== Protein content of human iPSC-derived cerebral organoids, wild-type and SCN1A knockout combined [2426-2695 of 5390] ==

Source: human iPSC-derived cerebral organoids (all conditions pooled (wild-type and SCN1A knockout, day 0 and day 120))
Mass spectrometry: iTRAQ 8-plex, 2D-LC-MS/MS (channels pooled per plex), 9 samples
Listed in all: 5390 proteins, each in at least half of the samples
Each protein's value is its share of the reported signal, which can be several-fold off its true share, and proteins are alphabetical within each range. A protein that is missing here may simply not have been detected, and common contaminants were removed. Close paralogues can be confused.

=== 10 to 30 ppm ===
AACS (Acetoacetyl-CoA synthetase) [Q86V21]; AAK1 (AP2-associated protein kinase 1) [A0A096LP25]; AAMP (Angio-associated migratory cell protein) [Q13685]; AARSD1 (Alanyl-tRNA editing protein Aarsd1) [Q9BTE6]; AGFG1 (Arf-GAP domain and FG repeat-containing protein 1) [P52594]; ALG1 (Chitobiosyldiphosphodolichol beta-mannosyltransferase) [Q9BT22]; ARFIP1 (Arfaptin-1) [P53367]; ARMC1 (Armadillo repeat-containing protein 1) [Q9NVT9]; ARPP19 (cAMP-regulated phosphoprotein 19) [P56211]; ARVCF (Splicing regulator ARVCF) [O00192]; ASCC3 (Activating signal cointegrator 1 complex subunit 3) [Q8N3C0]; ASRGL1 (Isoaspartyl peptidase/L-asparaginase) [Q7L266]; ATG4B (Cysteine protease ATG4B) [Q9Y4P1].
ATL3 (Atlastin-3) [Q6DD88]; ATP1A2 (Sodium/potassium-transporting ATPase subunit alpha-2) [P50993]; ATP5MJ (ATP synthase F(0) complex subunit j, mitochondrial) [P56378]; ATP6AP2 (Renin receptor) [O75787]; ATP6V0C (V-type proton ATPase 16 kDa proteolipid subunit c) [P27449]; BMS1 (Ribosome biogenesis protein BMS1 homolog) [Q14692]; BRD3 (Bromodomain-containing protein 3) [Q15059]; BSCL2 (Seipin) [Q96G97]; CADM3 (Cell adhesion molecule 3) [Q8N126]; CAPG (Macrophage-capping protein) [P40121]; CAPN5 (Calpain-5) [O15484]; CBL (E3 ubiquitin-protein ligase CBL) [P22681]; CBX1 (Chromobox protein homolog 1) [P83916].
CD2BP2 (CD2 antigen cytoplasmic tail-binding protein 2) [O95400]; CDS2 (Phosphatidate cytidylyltransferase 2) [O95674]; CFDP1 (Craniofacial development protein 1) [Q9UEE9]; CGNL1 (Cingulin-like protein 1) [Q0VF96]; CHAMP1 (Chromosome alignment-maintaining phosphoprotein 1) [Q96JM3]; CHD7 (Chromodomain-helicase-DNA-binding protein 7) [Q9P2D1]; CHP1 (Calcineurin B homologous protein 1) [Q99653]; CIAO1 (Probable cytosolic iron-sulfur protein assembly protein CIAO1) [O76071]; CLEC16A (Protein CLEC16A) [Q2KHT3]; CLIC6 (Chloride intracellular channel protein 6) [Q96NY7]; CLNS1A (Methylosome subunit pICln) [P54105]; CPNE4 (Copine-4) [Q96A23]; CRAT (Carnitine O-acetyltransferase) [P43155].
CSK (Tyrosine-protein kinase CSK) [P41240]; CTCF (Transcriptional repressor CTCF) [P49711]; CTNND2 (Catenin delta-2) [Q9UQB3]; CUL4A (Cullin-4A) [Q13619]; CYRIA (CYFIP-related Rac1 interactor A) [Q9H0Q0]; DAD1 (Dolichyl-diphosphooligosaccharide--protein glycosyltransferase subunit DAD1) [P61803]; DCUN1D1 (DCN1-like protein 1) [Q96GG9]; DCUN1D5 (DCN1-like protein 5) [Q9BTE7]; DDX20 (Probable ATP-dependent RNA helicase DDX20) [Q9UHI6]; DHX29 (ATP-dependent RNA helicase DHX29) [Q7Z478]; DLGAP4 (Disks large-associated protein 4) [Q9Y2H0]; DMXL1 (DmX-like protein 1) [Q9Y485]; DMXL2 (DmX-like protein 2) [Q8TDJ6].
DNAAF5 (Dynein axonemal assembly factor 5) [Q86Y56]; DNAJA3 (DnaJ homolog subfamily A member 3, mitochondrial) [Q96EY1]; DNAJC13 (DnaJ homolog subfamily C member 13) [O75165]; DNAJC3 (DnaJ homolog subfamily C member 3) [Q13217]; DNPEP (Aspartyl aminopeptidase) [Q9ULA0]; DRG2 (Developmentally-regulated GTP-binding protein 2) [P55039]; EFNB1 (Ephrin-B1) [P98172]; EHD4 (EH domain-containing protein 4) [Q9H223]; EIF2B3 (Translation initiation factor eIF2B subunit gamma) [Q9NR50]; ELP1 (Elongator complex protein 1) [O95163]; ERLEC1 (Endoplasmic reticulum lectin 1) [Q96DZ1]; ERLIN1 (Erlin-1) [O75477]; EXOC1 (Exocyst complex component 1) [Q9NV70].
EXOC2 (Exocyst complex component 2) [Q96KP1]; EXOC3 (Exocyst complex component 3) [O60645]; EXOSC3 (Exosome complex component RRP40) [Q9NQT5]; EXOSC4 (Exosome complex component RRP41) [Q9NPD3]; EXOSC7 (Exosome complex component RRP42) [Q15024]; FAM98A (Protein FAM98A) [Q8NCA5]; FLAD1 (FAD synthase) [Q8NFF5]; FXR2 (RNA-binding protein FXR2) [P51116]; GADD45GIP1 (Large ribosomal subunit protein mL64) [Q8TAE8]; GALE (UDP-glucose 4-epimerase) [Q14376]; GBF1 (Golgi-specific brefeldin A-resistance guanine nucleotide exchange factor 1) [Q92538]; GCLM (Glutamate--cysteine ligase regulatory subunit) [P48507]; GDAP1L1 (Ganglioside-induced differentiation-associated protein 1-like 1) [Q96MZ0].
GDPD1 (Lysophospholipase D GDPD1) [Q8N9F7]; GGT7 (Glutathione hydrolase 7) [Q9UJ14]; GINS3 (DNA replication complex GINS protein PSF3) [Q9BRX5]; GLMN (Glomulin) [Q92990]; GNA11 (Guanine nucleotide-binding protein subunit alpha-11) [P29992]; GNG4 (Guanine nucleotide-binding protein G(I)/G(S)/G(O) subunit gamma-4) [P50150]; GNL2 (Nucleolar GTP-binding protein 2) [Q13823]; GPRASP1/GPRASP2 (G-protein coupled receptor-associated sorting protein 1) [Q5JY77]; GTF3C3 (General transcription factor 3C polypeptide 3) [Q9Y5Q9]; GUK1 (Guanylate kinase) [B1ANH0]; GYG1 (Glycogenin-1) [P46976]; HMGN5 (High mobility group nucleosome-binding domain-containing protein 5) [P82970]; HMOX1 (Heme oxygenase 1) [P09601].
HOMER1 (Homer protein homolog 1) [Q86YM7]; IDH3G (Isocitrate dehydrogenase [NAD] subunit gamma, mitochondrial) [P51553]; IER3IP1 (Immediate early response 3-interacting protein 1) [Q9Y5U9]; IGSF1 (Immunoglobulin superfamily member 1) [Q8N6C5]; ILK (Scaffold protein ILK) [Q13418]; IRF3 (Interferon regulatory factor 3) [Q14653]; ITGB5 (Integrin beta-5) [P18084]; IWS1 (Protein IWS1 homolog) [Q96ST2]; KCMF1 (E3 ubiquitin-protein ligase KCMF1) [Q9P0J7]; KIFAP3 (Kinesin-associated protein 3) [Q92845]; KLC2 (Kinesin light chain 2) [Q9H0B6]; LDAH (Lipid droplet-associated hydrolase) [Q9H6V9]; LEMD2 (LEM domain-containing protein 2) [Q8NC56].
LNPK (Endoplasmic reticulum junction formation protein lunapark) [Q9C0E8]; LRRFIP1 (Leucine-rich repeat flightless-interacting protein 1) [Q32MZ4]; LRRTM4 (Leucine-rich repeat transmembrane neuronal protein 4) [Q86VH4]; LRSAM1 (E3 ubiquitin-protein ligase LRSAM1) [Q6UWE0]; LRWD1 (Leucine-rich repeat and WD repeat-containing protein 1) [Q9UFC0]; LSM1 (U6 snRNA-associated Sm-like protein LSm1) [O15116]; LYPLAL1 (Lysophospholipase-like protein 1) [Q5VWZ2]; MACROD1 (ADP-ribose glycohydrolase MACROD1) [Q9BQ69]; MAGI1 (Membrane-associated guanylate kinase, WW and PDZ domain-containing protein 1) [Q96QZ7]; MAK16 (Protein MAK16 homolog) [Q9BXY0]; MAP2K4 (Dual specificity mitogen-activated protein kinase kinase 4) [P45985]; MAPK3 (Mitogen-activated protein kinase 3) [P27361]; MEAK7 (MTOR-associated protein MEAK7) [Q6P9B6].
MFAP1 (Microfibrillar-associated protein 1) [P55081]; MFN2 (Mitofusin-2) [O95140]; MICOS13 (MICOS complex subunit MIC13) [Q5XKP0]; MRPL16 (Large ribosomal subunit protein uL16m) [Q9NX20]; MRPL17 (Large ribosomal subunit protein bL17m) [Q9NRX2]; MRPL21 (Large ribosomal subunit protein bL21m) [Q7Z2W9]; MRPL23 (Large ribosomal subunit protein uL23m) [Q16540]; MRPL24 (Large ribosomal subunit protein uL24m) [Q96A35]; MRPL3 (Large ribosomal subunit protein uL3m) [P09001]; MRPL40 (Large ribosomal subunit protein mL40) [Q9NQ50]; MRPL41 (Large ribosomal subunit protein mL41) [Q8IXM3]; MRPL48 (Large ribosomal subunit protein mL48) [Q96GC5]; MRPS17 (Small ribosomal subunit protein uS17m) [Q9Y2R5].
MRPS34 (Small ribosomal subunit protein mS34) [P82930]; MRPS35 (Small ribosomal subunit protein mS35) [P82673]; MRPS5 (Small ribosomal subunit protein uS5m) [P82675]; MTA2 (Metastasis-associated protein MTA2) [O94776]; MTCH1 (Mitochondrial carrier homolog 1) [Q9NZJ7]; MTDH (Protein LYRIC) [Q86UE4]; MTMR1 (Phosphatidylinositol-3-phosphate phosphatase MTMR1) [Q13613]; MVK (Mevalonate kinase) [Q03426]; MYL6B (Myosin light chain 6B) [P14649]; MYO1C (Unconventional myosin-Ic) [O00159]; NAA25 (N-alpha-acetyltransferase 25, NatB auxiliary subunit) [Q14CX7]; NAPRT (Nicotinate phosphoribosyltransferase) [Q6XQN6]; NCAPG (Condensin complex subunit 3) [Q9BPX3].
NCBP2 (Nuclear cap-binding protein subunit 2) [P52298]; NDUFA6 (NADH dehydrogenase [ubiquinone] 1 alpha subcomplex subunit 6) [P56556]; NDUFAF4 (NADH dehydrogenase [ubiquinone] 1 alpha subcomplex assembly factor 4) [Q9P032]; NDUFB1 (NADH dehydrogenase [ubiquinone] 1 beta subcomplex subunit 1) [O75438]; NDUFB6 (NADH dehydrogenase [ubiquinone] 1 beta subcomplex subunit 6) [O95139]; NDUFS4 (NADH dehydrogenase [ubiquinone] iron-sulfur protein 4, mitochondrial) [O43181]; NDUFS6 (NADH dehydrogenase [ubiquinone] iron-sulfur protein 6, mitochondrial) [O75380]; NELFB (Negative elongation factor B) [Q8WX92]; NFASC (Neurofascin) [O94856]; NOB1 (RNA-binding protein NOB1) [Q9ULX3]; NOC4L (Nucleolar complex protein 4 homolog) [Q9BVI4]; NOL9 (Polynucleotide 5'-hydroxyl-kinase NOL9) [Q5SY16]; NRP2 (Neuropilin-2) [O60462].
NT5DC1 (5'-nucleotidase domain-containing protein 1) [Q5TFE4]; NUDCD2 (NudC domain-containing protein 2) [Q8WVJ2]; NUDCD3 (NudC domain-containing protein 3) [Q8IVD9]; NUDT16L1 (Tudor-interacting repair regulator protein) [Q9BRJ7]; NUMB (Protein numb homolog) [P49757]; NUP188 (Nucleoporin NUP188) [Q5SRE5]; NUP43 (Nucleoporin Nup43) [Q8NFH3]; NUP58 (Nucleoporin p58/p45) [Q9BVL2]; NUP88 (Nuclear pore complex protein Nup88) [Q99567]; ORC3 (Origin recognition complex subunit 3) [Q9UBD5]; P3H1 (Prolyl 3-hydroxylase 1) [Q32P28]; PCYT1A (Choline-phosphate cytidylyltransferase A) [P49585]; PDP1 ([Pyruvate dehydrogenase [acetyl-transferring]]-phosphatase 1, mitochondrial) [Q9P0J1].
PEF1 (Peflin) [Q9UBV8]; PGP (Glycerol-3-phosphate phosphatase) [A6NDG6]; PKN2 (Serine/threonine-protein kinase N2) [Q16513]; PLCH1 (1-phosphatidylinositol 4,5-bisphosphate phosphodiesterase eta-1) [Q4KWH8]; PLK1 (Serine/threonine-protein kinase PLK1) [P53350]; PLOD1 (Procollagen-lysine,2-oxoglutarate 5-dioxygenase 1) [Q02809]; PLXNA2 (Plexin-A2) [O75051]; POLR1A (DNA-directed RNA polymerase I subunit RPA1) [O95602]; POLR1C (DNA-directed RNA polymerases I and III subunit RPAC1) [O15160]; POLR2C (DNA-directed RNA polymerase II subunit RPB3) [P19387]; POLR2L (DNA-directed RNA polymerases I, II, and III subunit RPABC5) [P62875]; PPIL4 (Peptidyl-prolyl cis-trans isomerase-like 4) [Q8WUA2]; PPP4C (Serine/threonine-protein phosphatase 4 catalytic subunit) [P60510].
PREB (Guanine nucleotide-exchange factor SEC12) [Q9HCU5]; PRPF3 (U4/U6 small nuclear ribonucleoprotein Prp3) [O43395]; PRPF38B (Pre-mRNA-splicing factor 38B) [Q5VTL8]; PRRC2A (Protein PRRC2A) [P48634]; PRUNE1 (Exopolyphosphatase PRUNE1) [Q86TP1]; PSMD9 (26S proteasome non-ATPase regulatory subunit 9) [O00233]; PSMG1 (Proteasome assembly chaperone 1) [O95456]; PUDP (Pseudouridine-5'-phosphatase) [Q08623]; PUS1 (Pseudouridylate synthase 1 homolog) [Q9Y606]; PXN (Paxillin) [P49023]; PYM1 (Partner of Y14 and mago) [Q9BRP8]; RAB31 (Ras-related protein Rab-31) [Q13636]; RAB34 (Ras-related protein Rab-34) [Q9BZG1].
RAB39B (Ras-related protein Rab-39B) [Q96DA2]; RAB4B (Ras-related protein Rab-4B) [P61018]; RABEP1 (Rab GTPase-binding effector protein 1) [Q15276]; RABGGTA (Geranylgeranyl transferase type-2 subunit alpha) [Q92696]; RAF1 (RAF proto-oncogene serine/threonine-protein kinase) [P04049]; RBM26 (RNA-binding protein 26) [Q5T8P6]; RBPJ (Recombining binding protein suppressor of hairless) [Q06330]; RFC5 (Replication factor C subunit 5) [P40937]; RMDN3 (Regulator of microtubule dynamics protein 3) [Q96TC7]; ROCK2 (Rho-associated protein kinase 2) [O75116]; RPL22L1 (Ribosomal protein eL22-like) [Q6P5R6]; RRAGA/RRAGB (Ras-related GTP-binding protein A) [Q7L523]; RTL1 (Retrotransposon-like protein 1) [A6NKG5].
RTL8C/RTL8A/RTL8B (Retrotransposon Gag-like protein 8C) [A6ZKI3]; SEC62 (Translocation protein SEC62) [Q99442]; SF3B5 (Splicing factor 3B subunit 5) [Q9BWJ5]; SFRP2 (Secreted frizzled-related protein 2) [Q96HF1]; SLC4A7 (Anion exchange protein) [E9PFN4]; SLTM (SAFB-like transcription modulator) [Q9NWH9]; SMARCAD1 (SWI/SNF-related matrix-associated actin-dependent regulator of chromatin subfamily A containing DEAD/H box 1) [Q9H4L7]; SMN1 (Survival motor neuron protein) [Q16637]; SMPD4 (Sphingomyelin phosphodiesterase 4) [Q9NXE4]; SMPDL3B (Acid sphingomyelinase-like phosphodiesterase 3b) [Q92485]; SNAP23 (Synaptosomal-associated protein 23) [O00161]; SNX1 (Sorting nexin-1) [Q13596]; SNX27 (Sorting nexin-27) [Q96L92].
SOD3 (Extracellular superoxide dismutase [Cu-Zn]) [P08294]; SORT1 (Sortilin) [Q99523]; SPAG9 (C-Jun-amino-terminal kinase-interacting protein 4) [O60271]; SPART (Spartin) [Q8N0X7]; SPOCK2 (Testican-2) [Q92563]; SQSTM1 (Sequestosome-1) [Q13501]; SRGAP3 (SLIT-ROBO Rho GTPase-activating protein 3) [O43295]; SRPRB (Signal recognition particle receptor subunit beta) [Q9Y5M8]; STK39 (STE20/SPS1-related proline-alanine-rich protein kinase) [Q9UEW8]; STRN4 (Striatin-4) [Q9NRL3]; STXBP3 (Syntaxin-binding protein 3) [O00186]; SURF6 (Surfeit locus protein 6) [O75683]; TAX1BP3 (Tax1-binding protein 3) [O14907].
TBL1XR1 (F-box-like/WD repeat-containing protein TBL1XR1) [Q9BZK7]; THOC3 (THO complex subunit 3) [Q96J01]; THOC5 (THO complex subunit 5) [Q13769]; THOC6 (THO complex subunit 6) [Q86W42]; THUMPD1 (THUMP domain-containing protein 1) [Q9NXG2]; TIMM10 (Mitochondrial import inner membrane translocase subunit Tim10) [P62072]; TIMM23 (Mitochondrial import inner membrane translocase subunit Tim23) [O14925]; TMA7/TMA7B (Translation machinery-associated protein 7) [Q9Y2S6]; TMEM126B (Complex I assembly factor TMEM126B, mitochondrial) [Q8IUX1]; TOM1 (Target of Myb1 membrane trafficking protein) [O60784]; TOR1AIP1 (Torsin-1A-interacting protein 1) [Q5JTV8]; TRIP10 (Cdc42-interacting protein 4) [Q15642]; TRIR (Telomerase RNA component interacting RNase) [Q9BQ61].
TRMT1 (tRNA (guanine(26)-N(2))-dimethyltransferase) [Q9NXH9]; UBA5 (Ubiquitin-like modifier-activating enzyme 5) [Q9GZZ9]; UBAP2 (Ubiquitin-associated protein 2) [Q5T6F2]; UBE2C (Ubiquitin-conjugating enzyme E2 C) [O00762]; UBE2G1 (Ubiquitin-conjugating enzyme E2 G1) [P62253]; UBE2V2 (Ubiquitin-conjugating enzyme E2 variant 2) [Q15819]; UBE4A (Ubiquitin conjugation factor E4 A) [Q14139]; UBR5 (E3 ubiquitin-protein ligase UBR5) [O95071]; UBXN4 (UBX domain-containing protein 4) [Q92575]; UFC1 (Ubiquitin-fold modifier-conjugating enzyme 1) [Q9Y3C8]; USP47 (Ubiquitin carboxyl-terminal hydrolase 47) [Q96K76]; VPS4B (Vacuolar protein sorting-associated protein 4B) [O75351]; VWA5A (von Willebrand factor A domain-containing protein 5A) [O00534].
WASHC4 (WASH complex subunit 4) [Q2M389]; WDR33 (pre-mRNA 3' end processing protein WDR33) [Q9C0J8]; WDR37 (WD repeat-containing protein 37) [Q9Y2I8]; WDR7 (WD repeat-containing protein 7) [Q9Y4E6]; WIPF3 (WAS/WASL-interacting protein family member 3) [A6NGB9]; WNK2 (Serine/threonine-protein kinase WNK2) [Q9Y3S1]; YTHDC1 (YTH domain-containing protein 1) [Q96MU7]; ZC3H18 (Zinc finger CCCH domain-containing protein 18) [Q86VM9]; ZC3HC1 (Zinc finger C3HC-type protein 1) [Q86WB0]; ZNF462 (Zinc finger protein 462) [Q96JM2].